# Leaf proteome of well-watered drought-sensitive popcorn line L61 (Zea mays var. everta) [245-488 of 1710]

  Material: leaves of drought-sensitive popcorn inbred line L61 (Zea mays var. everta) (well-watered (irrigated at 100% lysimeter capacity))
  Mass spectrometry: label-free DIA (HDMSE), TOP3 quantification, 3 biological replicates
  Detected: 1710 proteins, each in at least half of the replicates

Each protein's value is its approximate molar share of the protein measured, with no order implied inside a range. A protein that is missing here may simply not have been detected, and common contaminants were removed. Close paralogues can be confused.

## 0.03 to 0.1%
  14331 (14-3-3-like protein GF14-6)
  A0A1D6EPA8 (Voltage-dependent anion channel protein1a)
  A0A1X7YHE3 (H(+)-transporting two-sector ATPase)
  ALF (Fructose-bisphosphate aldolase, cytoplasmic isozyme)
  ATPE (ATP synthase epsilon chain, chloroplastic)
  ATPF (ATP synthase subunit b, chloroplastic)
  B6SQX6 (ATP synthase B chain)
  CALM (Calmodulin)
  CAPP1 (Phosphoenolpyruvate carboxylase 1)
  CAS (Calcium sensing receptor, chloroplastic)
  CH61 (Chaperonin CPN60-1, mitochondrial)
  CYSP1 (Cysteine proteinase 1)
  E13B (Glucan endo-1,3-beta-glucosidase, acidic isoform)
  FDX5 (Ferredoxin)
  HGGL1 (4-hydroxy-7-methoxy-3-oxo-3,4-dihydro-2H-1,4-benzoxazin-2-yl glucoside beta-D-glucosidase 1, chloroplastic)
  HSP70 (Heat shock 70 kDa protein)
  INVA (Beta-fructofuranosidase, cell wall isozyme)
  LOC100037812 (Aldose reductase)
  LOC100191237 (Lactoylglutathione lyase)
  LOC100191334 (Aspartate-semialdehyde dehydrogenase)
  LOC100191657 (Isocitrate dehydrogenase)
  LOC100191681 (60S ribosomal protein L2)
  LOC100191739 (Enzyme of the cupin superfamily)
  LOC100191938 (DREPP4 protein)
  LOC100192102 (GDP-mannose 35-epimerase)
  LOC100192522 (Chitinase 1)
  LOC100192550 (40S ribosomal protein S14)
  LOC100193174 (10 kDa chaperonin)
  LOC100193220 (Putative aldehyde dehydrogenase MIS1)
  LOC100193240 (40S ribosomal protein S5-2)
  LOC100193260 (GTP-binding nuclear protein)
  LOC100193491 (Malate dehydrogenase)
  LOC100193720 (40S ribosomal protein S25)
  LOC100194161 (L-ascorbate peroxidase)
  LOC100194344 (60S ribosomal protein L18)
  LOC100194345 (40S ribosomal protein S17-1)
  LOC100216609 (Succinate--CoA ligase)
  LOC100216750 (Histone H2A)
  LOC100272371 (Isocitrate dehydrogenase)
  LOC100272558 (Alpha/beta-Hydrolases superfamily protein)
  LOC100272648 (Putative translation elongation factor family protein)
  LOC100272818 (Aspartyl protease AED1)
  LOC100272844 (Glutathione peroxidase)
  LOC100272900 (Malate dehydrogenase)
  LOC100272911 (Heat shock 70 kDa protein 5)
  LOC100272913 (Fructose-bisphosphate aldolase)
  LOC100273021 (Thioredoxin F2 chloroplastic)
  LOC100273026 (Plastoquinol--plastocyanin reductase)
  LOC100273118 (40S ribosomal protein S3a)
  LOC100273121 (Carboxypeptidase)
  LOC100273134 (14-3-3-like protein)
  LOC100273366 (50S ribosomal protein L15 chloroplastic)
  LOC100273417 (V-type proton ATPase subunit E3)
  LOC100273659 (Glutathione reductase)
  LOC100273952 (Xylem bark cysteine peptidase 3)
  LOC100274074 (Pentatricopeptide (PPR) repeat protein-like)
  LOC100274119 (Aspartate aminotransferase)
  LOC100274292 (Hydroxyproline-rich glycoprotein family protein)
  LOC100274420 (Seed gene 3)
  LOC100274453 (Chlorophyll a-b binding protein, chloroplastic)
  LOC100274532 (Lecithin-cholesterol acyltransferase-like 1)
  LOC100275802 (Protein RETICULATA-RELATED 4 chloroplastic)
  LOC100276340 (NAD(P)H-quinone oxidoreductase subunit S chloroplastic)
  LOC100276626 (DUF538 family protein)
  LOC100276755 (Stress-response A/B barrel domain-containing protein UP3)
  LOC100278234 (Glyceraldehyde-3-phosphate dehydrogenase A)
  LOC100278440 (Thioredoxin superfamily protein)
  LOC100279332 (Aminomethyltransferase)
  LOC100279566 (Subtilisin-like protease SBT1.4)
  LOC100279926 (Shepherd-like1)
  LOC100279978 (Carboxypeptidase)
  LOC100280060 (Glutathione peroxidase)
  LOC100280321 (Cysteine synthase)
  LOC100280481 (Lactoylglutathione lyase)
  LOC100280584 (30S ribosomal protein S8, chloroplastic)
  LOC100280657 (60S ribosomal protein L4-1)
  LOC100280979 (Major pollen allergen Car b 1 isoforms 1A and 1B)
  LOC100281235 (Photosystem II 11 kD protein)
  LOC100281329 (50S ribosomal protein L5, chloroplastic)
  LOC100281924 (ATP synthase subunit delta chloroplastic)
  LOC100281960 (60S ribosomal protein L12)
  LOC100282109 (Stem 28 kDa glycoprotein)
  LOC100282150 (Adenosylhomocysteinase)
  LOC100282507 (Lactoylglutathione lyase / glyoxalase I family protein)
  LOC100282706 (Proteasome subunit alpha type)
  LOC100282772 (40S ribosomal protein S3)
  LOC100282806 (Ribonucleoprotein)
  LOC100282885 (Elongation factor 1-beta)
  LOC100282964 (Carboxypeptidase)
  LOC100282980 (Plastid-specific 30S ribosomal protein 2)
  LOC100283135 (L-ascorbate peroxidase)
  LOC100283155 (CHL-Zea mays Chloroplastic lipocalin)
  LOC100283201 (NAD(P)H dehydrogenase (quinone))
  LOC100283242 (40S ribosomal protein S16)
  LOC100283354 (Prolyl carboxypeptidase like protein)
  LOC100283595 (Putative oxidoreductase, aldo/keto reductase family protein)
  LOC100283693 (Legumin-like protein)
  LOC100283791 (Fiber protein Fb19)
  LOC100283821 (Hsp20/alpha crystallin family protein)
  LOC100283907 (Ribosomal protein)
  LOC100283966 (Cyclase)
  LOC100283974 (40S ribosomal protein S2)
  LOC100284001 (Chlorophyll a-b binding protein, chloroplastic)
  LOC100284040 (Elongation factor Tu)
  LOC100284082 (60S ribosomal protein L12)
  LOC100284247 (Putative mitochondrial-processing peptidase subunit alpha-2 chloroplastic/mitochondrial)
  LOC100284304 (60S ribosomal protein L9)
  LOC100284385 (Thioredoxin M-type)
  LOC100284455 (Germin-like protein)
  LOC100284612 (4-methyl-5-thiazole monophosphate biosynthesis protein)
  LOC100284837 (Quinone oxidoreductase-like protein)
  LOC100285064 (Carbonic anhydrase)
  LOC100285080 (PGR5)
  LOC100285733 (Protein-methionine-S-oxide reductase)
  LOC100285843 (Probable 6-phosphogluconolactonase)
  LOC100286087 (Isoamyl acetate-hydrolyzing esterase)
  LOC100286141 (Retrotransposon protein SINE subclass)
  LOC100286153 (5-methyltetrahydropteroyltriglutamate--homocysteine S-methyltransferase)
  LOC100286309 (Elongation factor 1-alpha)
  LOC100304277 (Aconitate hydratase)
  LOC100304297 (Putative plastid-lipid-associated protein 13 chloroplastic)
  LOC100304315 (Aconitate hydratase)
  LOC100382075 (60S ribosomal protein L4-1)
  LOC100382826 (OSJNBa0063G07.3-like protein)
  LOC100383193 (Protein plastid transcriptionally active 16 chloroplastic)
  LOC103630156 (Carboxypeptidase)
  LOC103636267 (NAD(P)H-quinone oxidoreductase subunit O chloroplastic)
  LOC103643355 (30S ribosomal protein S5 chloroplastic)
  LOC103647754 (Peptidylprolyl isomerase)
  LOC103650892 (60S ribosomal protein L5-1 homolog a)
  LOC103653801 (Adenosine kinase)
  LOC103654777 (NAD(P)-binding Rossmann-fold superfamily protein)
  LOC103656044 (Peptidylprolyl isomerase)
  LOC107303346 (Phospholipase A1-Igamma1 chloroplastic)
  LOC541695 (60S ribosomal protein L23a)
  LOC541699 (6-phosphogluconate dehydrogenase, decarboxylating)
  LOC541795 (Voltage-dependent anion channel protein1b)
  LOC542163 (Putative inactive linolenate hydroperoxide lyase)
  LOC542205 (DANA2)
  LOC542352 (Pathogenesis related protein4)
  LOC542578 (Phosphoglycerate mutase (2,3-diphosphoglycerate-independent))
  LOC542617 (40S ribosomal protein S27)
  LOC542725 (Glycine-rich RNA-binding protein 2)
  LOC732715 (9,10-9,10 carotenoid cleavage dioxygenase 1)
  LOC732791 (Pyruvate dehydrogenase E1 component subunit alpha)
  LOC732840 (30S ribosomal protein S9 chloroplastic)
  NDHI (NAD(P)H-quinone oxidoreductase subunit I, chloroplastic)
  NDHJ (NAD(P)H-quinone oxidoreductase subunit J, chloroplastic)
  PCKA (Phosphoenolpyruvate carboxykinase (ATP))
  pis7 (Protease inhibitor)
  RK23 (50S ribosomal protein L23, chloroplastic)
  RLA2B (60S acidic ribosomal protein P2B)
  RR17 (30S ribosomal protein S17, chloroplastic)
  RS4 (40S ribosomal protein S4)
  SCRK1 (Fructokinase-1)
  SGAT (Serine--glyoxylate aminotransferase)
  SODM1 (Superoxide dismutase)
  VATA (V-type proton ATPase catalytic subunit A)
  vdac2 (Outer mitochondrial membrane protein porin)
  ZEAM (Zeamatin)
  ZEAMMB73_Zm00001d002000 (Lipoxygenase)
  ZEAMMB73_Zm00001d003717 (Cysteine synthase)
  ZEAMMB73_Zm00001d003923 (Dihydrolipoyllysine-residue succinyltransferase)
  ZEAMMB73_Zm00001d004751 (Protein-tyrosine-phosphatase PTP1)
  ZEAMMB73_Zm00001d005812 (Sterile alpha motif (SAM) domain-containing protein)
  ZEAMMB73_Zm00001d006107 (Pyruvate dehydrogenase E1 component subunit beta)
  ZEAMMB73_Zm00001d006398 (Photosynthetic NDH subunit of subcomplex B 3 chloroplastic)
  ZEAMMB73_Zm00001d006663 (Chlorophyll a-b binding protein, chloroplastic)
  ZEAMMB73_Zm00001d008244 (Isocitrate dehydrogenase)
  ZEAMMB73_Zm00001d008727 (Phospholipase D)
  ZEAMMB73_Zm00001d008993 (DUF4378 domain protein)
  ZEAMMB73_Zm00001d009488 (ATP synthase subunit beta)
  ZEAMMB73_Zm00001d013086 (40S ribosomal protein S18)
  ZEAMMB73_Zm00001d013428 (Phosphoglucomutase (alpha-D-glucose-1,6-bisphosphate-dependent))
  ZEAMMB73_Zm00001d014462 (40S ribosomal protein S14)
  ZEAMMB73_Zm00001d014606 (Peroxidase)
  ZEAMMB73_Zm00001d015956 (NAD(P)-binding Rossmann-fold superfamily protein)
  ZEAMMB73_Zm00001d016072 (50S ribosomal protein L21 chloroplastic)
  ZEAMMB73_Zm00001d016166 (Phosphoenolpyruvate carboxylase)
  ZEAMMB73_Zm00001d017340 (Proteasome subunit alpha type-2-B)
  ZEAMMB73_Zm00001d018468 (S-(hydroxymethyl)glutathione dehydrogenase)
  ZEAMMB73_Zm00001d018555 (Homoserine kinase)
  ZEAMMB73_Zm00001d018623 (Photosynthetic NDH subunit of lumenal location 3 chloroplastic)
  ZEAMMB73_Zm00001d018632 (Pyridoxal 5'-phosphate synthase-like subunit PDX1.2)
  ZEAMMB73_Zm00001d020201 (60S ribosomal protein L35a-2)
  ZEAMMB73_Zm00001d020898 (Heat shock protein 90-2)
  ZEAMMB73_Zm00001d021445 (60S ribosomal protein L14-1)
  ZEAMMB73_Zm00001d021881 (Root border cell-specific protein)
  ZEAMMB73_Zm00001d022513 (Elongation factor 1-beta)
  ZEAMMB73_Zm00001d023340 (Elongation factor P)
  ZEAMMB73_Zm00001d023836 (Lumazine-binding family protein)
  ZEAMMB73_Zm00001d023990 (Putative alcohol dehydrogenase superfamily protein)
  ZEAMMB73_Zm00001d024048 (Citrulline--aspartate ligase)
  ZEAMMB73_Zm00001d024148 (Photosynthetic NDH subunit of subcomplex B 1 chloroplastic)
  ZEAMMB73_Zm00001d024767 (Aspartic proteinase A1)
  ZEAMMB73_Zm00001d024835 (Putative thioredoxin superfamily protein)
  ZEAMMB73_Zm00001d025413 (40S ribosomal protein S10-1)
  ZEAMMB73_Zm00001d026458 (Cysteine protease 1)
  ZEAMMB73_Zm00001d027533 (LysM domain-containing GPI-anchored protein 2)
  ZEAMMB73_Zm00001d027896 (Proteasome subunit alpha type)
  ZEAMMB73_Zm00001d028426 (40S ribosomal protein S20-1)
  ZEAMMB73_Zm00001d028471 (Phosphoenolpyruvate carboxykinase (ATP))
  ZEAMMB73_Zm00001d028474 (Beta-galactosidase)
  ZEAMMB73_Zm00001d028651 (Cysteine-rich repeat secretory protein 55)
  ZEAMMB73_Zm00001d028670 (Photosynthetic NDH subunit of lumenal location 1 chloroplastic)
  ZEAMMB73_Zm00001d028998 (Hydroxyproline-rich glycoprotein family protein)
  ZEAMMB73_Zm00001d031128 (5-methyltetrahydropteroyltriglutamate--homocysteine methyltransferase 1)
  ZEAMMB73_Zm00001d031611 (Ribosomal protein L17c)
  ZEAMMB73_Zm00001d031696 (Peptidylprolyl isomerase)
  ZEAMMB73_Zm00001d031856 (Glutaredoxin-C5 chloroplastic)
  ZEAMMB73_Zm00001d032127 (Peptidylprolyl isomerase)
  ZEAMMB73_Zm00001d032605 (Alpha-galactosidase)
  ZEAMMB73_Zm00001d034099 (Ferredoxin--NADP reductase leaf isozyme 1 chloroplastic)
  ZEAMMB73_Zm00001d034739 (Fumarylacetoacetate (FAA) hydrolase family)
  ZEAMMB73_Zm00001d034890 (Outer envelope pore protein 24A chloroplastic)
  ZEAMMB73_Zm00001d035212 (Chloroplast stem-loop binding protein of 41 kDa b chloroplastic)
  ZEAMMB73_Zm00001d036371 (ATP-dependent zinc metalloprotease FTSH 5 chloroplastic)
  ZEAMMB73_Zm00001d036630 (Filamentation temperature-sensitive H 2B)
  ZEAMMB73_Zm00001d037606 (Importin subunit alpha)
  ZEAMMB73_Zm00001d039656 (NADH-cytochrome b5 reductase-like protein)
  ZEAMMB73_Zm00001d039772 (Carboxypeptidase)
  ZEAMMB73_Zm00001d040704 (ATP-dependent DNA helicase)
  ZEAMMB73_Zm00001d040878 (60S ribosomal protein L11-1)
  ZEAMMB73_Zm00001d041119 (Heat shock 70 kDa protein 6 chloroplastic)
  ZEAMMB73_Zm00001d041550 (Heat shock 70 kDa protein 3)
  ZEAMMB73_Zm00001d041756 (60S ribosomal protein L6)
  ZEAMMB73_Zm00001d042453 (Fructose-bisphosphate aldolase)
  ZEAMMB73_Zm00001d042727 (D-fructose-1,6-bisphosphate 1-phosphohydrolase)
  ZEAMMB73_Zm00001d043601 (Malic enzyme)
  ZEAMMB73_Zm00001d044648 (Non-reducing end alpha-L-arabinofuranosidase)
  ZEAMMB73_Zm00001d045448 (40S ribosomal protein S20-1)
  ZEAMMB73_Zm00001d046971 (Filamentation temperature-sensitive H 2A isoform 1)
  ZEAMMB73_Zm00001d047462 (50S ribosomal protein L6 chloroplastic)
  ZEAMMB73_Zm00001d049353 (ATP-dependent DNA helicase)
  ZEAMMB73_Zm00001d049826 (Nuclear transport factor1)
  ZEAMMB73_Zm00001d050032 (Glucose-1-phosphate adenylyltransferase)
  ZEAMMB73_Zm00001d050173 (Uncharacterized protein)
  ZEAMMB73_Zm00001d051250 (Thioredoxin)
  ZEAMMB73_Zm00001d052336 (Peroxidase)
  ZEAMMB73_Zm00001d052494 (Pyruvate kinase)
  ZEAMMB73_Zm00001d053663 (Fumarylacetoacetase)
  ZEAMMB73_Zm00001d053904 (DNA binding protein)
  ZEAMMB73_Zm00001d054043 (Binding protein homolog2)
  ZmGR1b (Cortical cell-delineating protein)